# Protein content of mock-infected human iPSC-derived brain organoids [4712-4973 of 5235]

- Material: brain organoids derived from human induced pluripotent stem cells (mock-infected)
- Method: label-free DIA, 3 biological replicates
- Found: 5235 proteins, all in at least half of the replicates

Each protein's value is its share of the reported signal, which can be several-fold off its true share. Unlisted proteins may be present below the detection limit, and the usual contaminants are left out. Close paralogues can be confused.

rank	symbol	accession	share (ppm)	detected_in
4712	TENM2	Q9NT68	2.5	3/3
4713	DLG3	Q92796	2.5	3/3
4714	YIF1B	Q5BJH7	2.5	3/3
4715	ANXA1	P04083	2.5	2/3
4716	CELF3	Q5SZQ8	2.5	3/3
4717	MIPEP	Q99797	2.5	3/3
4718	LRRC1	Q9BTT6	2.5	3/3
4719	MTSS2	Q765P7	2.5	3/3
4720	HIRA	P54198	2.5	3/3
4721	OBSL1	O75147	2.5	3/3
4722	WWOX	Q9NZC7	2.5	3/3
4723	NFATC4	Q14934	2.5	3/3
4724	TRMT61A	Q96FX7	2.5	3/3
4725	THAP11	Q96EK4	2.4	3/3
4726	SLC30A1	Q9Y6M5	2.4	3/3
4727	CBFB	Q13951	2.4	3/3
4728	PRIM1	P49642	2.4	3/3
4729	FRMD4A	Q9P2Q2	2.4	3/3
4730	PLEKHA7	Q6IQ23	2.4	3/3
4731	KYAT1	Q16773	2.4	3/3
4732	CEBPZ	Q03701	2.4	3/3
4733	YOD1	Q5VVQ6	2.4	2/3
4734	ORMDL3	Q8N138	2.4	3/3
4735	IFT172	Q9UG01	2.4	3/3
4736	BCL9	O00512	2.4	3/3
4737	ATAD3B	Q5T9A4	2.4	3/3
4738	TMBIM6	P55061	2.4	2/3
4739	HAX1	O00165	2.4	3/3
4740	PTPMT1	Q8WUK0	2.4	3/3
4741	RFX2	P48378	2.4	3/3
4742	MPPED2	Q15777	2.4	3/3
4743	SERINC1	Q9NRX5	2.4	3/3
4744	ORC5	O43913	2.4	3/3
4745	LNPEP	Q9UIQ6	2.4	3/3
4746	SMPD1	P17405	2.4	3/3
4747	HEMK2	Q9Y5N5	2.4	3/3
4748	FOXJ2	Q9P0K8	2.4	2/3
4749	YJU2	Q9BW85	2.3	3/3
4750	BCKDK	O14874	2.3	3/3
4751	INTS6	Q9UL03	2.3	2/3
4752	SLMAP	Q14BN4	2.3	3/3
4753	TSC1	Q92574	2.3	3/3
4754	UHRF2	Q96PU4	2.3	3/3
4755	KDM4A	O75164	2.3	3/3
4756	MYCBP2	O75592	2.3	3/3
4757	LRP8	Q14114	2.3	3/3
4758	ADGRL3	Q9HAR2	2.3	3/3
4759	EPPK1	P58107	2.3	3/3
4760	DLGAP5	Q15398	2.3	3/3
4761	POU3F4	P49335	2.3	3/3
4762	HERC1	Q15751	2.3	3/3
4763	CEP170B	Q9Y4F5	2.3	3/3
4764	NSD3	Q9BZ95	2.3	3/3
4765	SCML2	Q9UQR0	2.3	3/3
4766	LPP	Q93052	2.3	3/3
4767	INTS8	Q75QN2	2.3	3/3
4768	MED30	Q96HR3	2.3	3/3
4769	POLR3E	Q9NVU0	2.3	3/3
4770	DIAPH2	O60879	2.3	3/3
4771	PHF8	Q9UPP1	2.3	2/3
4772	FAT1	Q14517	2.3	3/3
4773	ERGIC2	Q96RQ1	2.3	2/3
4774	LIMD1	Q9UGP4	2.3	3/3
4775	DIPK2A	Q8NDZ4	2.3	3/3
4776	MIEN1	Q9BRT3	2.3	3/3
4777	SHROOM3	Q8TF72	2.2	3/3
4778	RPIA	P49247	2.2	3/3
4779	RPF2	Q9H7B2	2.2	3/3
4780	PI4K2A	Q9BTU6	2.2	3/3
4781	ACSF3	Q4G176	2.2	3/3
4782	GINS4	Q9BRT9	2.2	3/3
4783	RND3	P61587	2.2	3/3
4784	TOR3A	Q9H497	2.2	3/3
4785	TRMT5	Q32P41	2.2	3/3
4786	RIF1	Q5UIP0	2.2	3/3
4787	SPTLC3	Q9NUV7	2.2	2/3
4788	PNMA1	Q8ND90	2.2	3/3
4789	GLT8D1	Q68CQ7	2.2	3/3
4790	TUBGCP4	Q9UGJ1	2.2	3/3
4791	CLCN6	P51797	2.2	3/3
4792	ZFYVE27	Q5T4F4	2.2	3/3
4793	SAAL1	Q96ER3	2.2	3/3
4794	WDR35	Q9P2L0	2.2	3/3
4795	TMEM245	Q9H330	2.2	3/3
4796	DHX40	Q8IX18	2.2	3/3
4797	ZMYND10	O75800	2.2	3/3
4798	SMAD1	Q15797	2.2	3/3
4799	CDKAL1	Q5VV42	2.2	3/3
4800	FRYL	O94915	2.2	3/3
4801	SLIT2	O94813	2.2	3/3
4802	AMT	P48728	2.2	3/3
4803	LONP2	Q86WA8	2.1	3/3
4804	CENPC	Q03188	2.1	3/3
4805	CNNM2	Q9H8M5	2.1	3/3
4806	IFT74	Q96LB3	2.1	3/3
4807	NFS1	Q9Y697	2.1	3/3
4808	ARAP1	Q96P48	2.1	3/3
4809	TJAP1	Q5JTD0	2.1	3/3
4810	CIC	Q96RK0	2.1	3/3
4811	FAM117B	Q6P1L5	2.1	3/3
4812	ZHX2	Q9Y6X8	2.1	2/3
4813	STARD10	Q9Y365	2.1	3/3
4814	FNTB	P49356	2.1	2/3
4815	KNOP1	Q1ED39	2.1	3/3
4816	FAM76B	Q5HYJ3	2.1	3/3
4817	ITGB8	P26012	2.1	3/3
4818	CRAMP1	Q96RY5	2.1	3/3
4819	PPFIA2	O75334	2.1	3/3
4820	SASH1	O94885	2.1	3/3
4821	PLCL2	Q9UPR0	2.1	3/3
4822	SPDL1	Q96EA4	2.1	3/3
4823	HEXIM1	O94992	2.1	3/3
4824	DDX51	Q8N8A6	2.1	3/3
4825	RAP2C	Q9Y3L5	2	3/3
4826	MTPAP	Q9NVV4	2	3/3
4827	PIGX	Q8TBF5	2	2/3
4828	NUSAP1	Q9BXS6	2	3/3
4829	CDAN1	Q8IWY9	2	3/3
4830	ACTR5	Q9H9F9	2	3/3
4831	PIGO	Q8TEQ8	2	3/3
4832	VPS50	Q96JG6	2	3/3
4833	DLG2	Q15700	2	3/3
4834	TTI1	O43156	2	3/3
4835	NDE1	Q9NXR1	2	3/3
4836	INPP4B	O15327	2	3/3
4837	EPS8	Q12929	2	3/3
4838	ERF	P50548	2	3/3
4839	OGFOD1	Q8N543	2	3/3
4840	SLITRK5	O94991	2	3/3
4841	GPAT4	Q86UL3	2	3/3
4842	MRPL14	Q6P1L8	2	3/3
4843	ZNF622	Q969S3	2	3/3
4844	ZNF516	Q92618	2	3/3
4845	SGTB	Q96EQ0	2	3/3
4846	KCNAB2	Q13303	2	3/3
4847	ESS2	Q96DF8	2	3/3
4848	GTF2H4	Q92759	2	3/3
4849	NEIL2	Q969S2	2	3/3
4850	PPM1L	Q5SGD2	2	3/3
4851	BCAS3	Q9H6U6	2	3/3
4852	TTC27	Q6P3X3	1.9	3/3
4853	DYNC2I2	Q96EX3	1.9	3/3
4854	FBXO21	O94952	1.9	3/3
4855	RGL2	O15211	1.9	3/3
4856	CCDC12	Q8WUD4	1.9	3/3
4857	KIF15	Q9NS87	1.9	3/3
4858	BIRC2	Q13490	1.9	3/3
4859	ANKLE2	Q86XL3	1.9	3/3
4860	BIRC6	Q9NR09	1.9	3/3
4861	RBBP6	Q7Z6E9	1.9	3/3
4862	ARL15	Q9NXU5	1.9	3/3
4863	KAZN	Q674X7	1.9	3/3
4864	RRP8	O43159	1.9	3/3
4865	ABL2	P42684	1.9	3/3
4866	ATP2B3	Q16720	1.9	3/3
4867	SENP7	Q9BQF6	1.9	3/3
4868	ZNF598	Q86UK7	1.9	3/3
4869	GDAP2	Q9NXN4	1.9	3/3
4870	SNX24	Q9Y343	1.9	3/3
4871	TAB2	Q9NYJ8	1.9	3/3
4872	DHODH	Q02127	1.9	3/3
4873	ZNF362	Q5T0B9	1.9	3/3
4874	TANC1	Q9C0D5	1.9	3/3
4875	GPRC5C	Q9NQ84	1.9	3/3
4876	RAI1	Q7Z5J4	1.9	3/3
4877	SH3BP5L	Q7L8J4	1.9	3/3
4878	CUSTOS	Q96C57	1.9	3/3
4879	TRAPPC14	Q8WVR3	1.9	2/3
4880	RELCH	Q9P260	1.9	3/3
4881	ZNF280C	Q8ND82	1.8	3/3
4882	GFM2	Q969S9	1.8	3/3
4883	SPRYD4	Q8WW59	1.8	3/3
4884	GALNT5	Q7Z7M9	1.8	3/3
4885	DCUN1D5	Q9BTE7	1.8	3/3
4886	SDF4	Q9BRK5	1.8	3/3
4887	NDNF	Q8TB73	1.8	3/3
4888	MALT1	Q9UDY8	1.8	2/3
4889	BRD8	Q9H0E9	1.8	3/3
4890	CCDC85C	A6NKD9	1.8	3/3
4891	DDX56	Q9NY93	1.8	3/3
4892	UTP4	Q969X6	1.8	3/3
4893	SESN2	P58004	1.8	3/3
4894	TRMT2A	Q8IZ69	1.8	3/3
4895	BDH1	Q02338	1.8	3/3
4896	MAN2B2	Q9Y2E5	1.8	3/3
4897	PARN	O95453	1.8	3/3
4898	PARS2	Q7L3T8	1.8	3/3
4899	VSTM2L	Q96N03	1.8	3/3
4900	BCAT2	O15382	1.8	2/3
4901	PTPRK	Q15262	1.8	3/3
4902	SLAIN1	Q8ND83	1.8	3/3
4903	BLOC1S3	Q6QNY0	1.8	3/3
4904	TANC2	Q9HCD6	1.8	3/3
4905	CFAP36	Q96G28	1.7	3/3
4906	FREM2	Q5SZK8	1.7	2/3
4907	WDR3	Q9UNX4	1.7	3/3
4908	WDR20	Q8TBZ3	1.7	2/3
4909	EFHD1	Q9BUP0	1.7	3/3
4910	GPRASP2	Q96D09	1.7	3/3
4911	TRPT1	Q86TN4	1.7	3/3
4912	PALD1	Q9ULE6	1.7	3/3
4913	ZC3H7A	Q8IWR0	1.7	3/3
4914	ABCC1	P33527	1.7	3/3
4915	PAN2	Q504Q3	1.7	3/3
4916	RMC1	Q96DM3	1.7	2/3
4917	ADA	P00813	1.7	3/3
4918	TES	Q9UGI8	1.7	2/3
4919	DNAJC6	O75061	1.7	2/3
4920	ERCC5	P28715	1.7	3/3
4921	EHD3	Q9NZN3	1.7	3/3
4922	RCCD1	A6NED2	1.7	2/3
4923	WDR74	Q6RFH5	1.7	3/3
4924	DDX49	Q9Y6V7	1.7	3/3
4925	UBTD2	Q8WUN7	1.7	3/3
4926	ZNF445	P59923	1.7	3/3
4927	MAX	P61244	1.7	3/3
4928	PSMD5	Q16401	1.7	3/3
4929	CEP131	Q9UPN4	1.7	3/3
4930	HOOK1	Q9UJC3	1.7	3/3
4931	TRNAU1AP	Q9NX07	1.7	3/3
4932	IKBKG	Q9Y6K9	1.7	3/3
4933	TAF4	O00268	1.7	3/3
4934	AGPAT3	Q9NRZ7	1.7	3/3
4935	RFX5	P48382	1.7	3/3
4936	IFT46	Q9NQC8	1.7	3/3
4937	KTI12	Q96EK9	1.7	3/3
4938	MLH1	P40692	1.7	3/3
4939	CXCR4	P61073	1.7	3/3
4940	P3H4	Q92791	1.7	2/3
4941	DDX10	Q13206	1.7	3/3
4942	KIF23	Q02241	1.7	3/3
4943	RTN4R	Q9BZR6	1.7	3/3
4944	LCMT2	O60294	1.7	3/3
4945	DENND4C	Q5VZ89	1.6	3/3
4946	ERBB4	Q15303	1.6	3/3
4947	SH3RF1	Q7Z6J0	1.6	3/3
4948	EVI5L	Q96CN4	1.6	3/3
4949	BCL11A	Q9H165	1.6	2/3
4950	GPALPP1	Q8IXQ4	1.6	3/3
4951	ZFP36L2	P47974	1.6	3/3
4952	RNF213	Q63HN8	1.6	3/3
4953	ZBTB21	Q9ULJ3	1.6	3/3
4954	KMT2A	Q03164	1.6	3/3
4955	GCAT	O75600	1.6	2/3
4956	DNAJB12	Q9NXW2	1.6	3/3
4957	USP13	Q92995	1.6	2/3
4958	CELSR1	Q9NYQ6	1.6	3/3
4959	PARG	Q86W56	1.6	3/3
4960	FAM120C	Q9NX05	1.6	3/3
4961	IMPDH1	P20839	1.6	3/3
4962	TMEM94	Q12767	1.6	3/3
4963	DIMT1	Q9UNQ2	1.6	3/3
4964	SIN3B	O75182	1.6	3/3
4965	RPS6KB2	Q9UBS0	1.6	3/3
4966	IFT57	Q9NWB7	1.6	3/3
4967	MTMR3	Q13615	1.5	3/3
4968	CDC42BPA	Q5VT25	1.5	3/3
4969	VPS9D1	Q9Y2B5	1.5	3/3
4970	TARS3	A2RTX5	1.5	3/3
4971	XPNPEP3	Q9NQH7	1.5	2/3
4972	TAPT1	Q6NXT6	1.5	3/3
4973	TXNL4A	P83876	1.5	3/3